## Glycodelin (PAEP), Homo sapiens [P09466]

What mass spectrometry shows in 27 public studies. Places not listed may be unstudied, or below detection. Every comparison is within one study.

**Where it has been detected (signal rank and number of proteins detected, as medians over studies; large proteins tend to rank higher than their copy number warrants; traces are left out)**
semen | rank 11 of 1300 (2 studies, 9 to 13)
seminal plasma | rank 22 of 140 (1 study)
amniotic fluid cells | rank 91 of 1800 (3 studies, 57 to 500)
seminal vesicle | rank 120 of 1800 (1 study)
decidua | rank 130 of 1900 (1 study)
sperm | rank 490 of 4000 (7 studies, 10 to 3400)
chorionic villi | rank 500 of 1100 (2 studies, 400 to 610)
placenta | rank 610 of 1600 (1 study)
uterine fluid | rank 1000 of 2400 (1 study)

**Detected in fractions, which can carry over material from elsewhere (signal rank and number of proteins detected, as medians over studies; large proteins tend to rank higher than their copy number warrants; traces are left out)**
amniotic fluid, depleted of abundant proteins (Homo sapiens with Human cytomegalovirus) | rank 28 of 960 (1 study)
seminal plasma, extracellular vesicles | rank 63 of 720 (1 study)
amniotic fluid, extracellular vesicles | rank 200 of 3400 (3 studies, 37 to 290)
fibroblasts, culture medium | rank 330 of 1300 (1 study)

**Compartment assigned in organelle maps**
nucleus (UniProt gives secreted) | NCI-H727 cells

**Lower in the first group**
albumin-depleted amniotic fluid from pregnant women | about 31-33 weeks vs about 20 weeks of gestation | 4.3-fold (n=7)
extracellular vesicles isolated from human amniotic fluid | term vs second trimester gestation | 7-fold (n=6)
blood plasma of women with a live birth after infertility | third trimester vs first trimester, unassisted conception | 27-fold (n=4)
early-stage non-small cell lung cancer tumours | squamous cell carcinoma vs adenocarcinoma | 1.8-fold (n=32)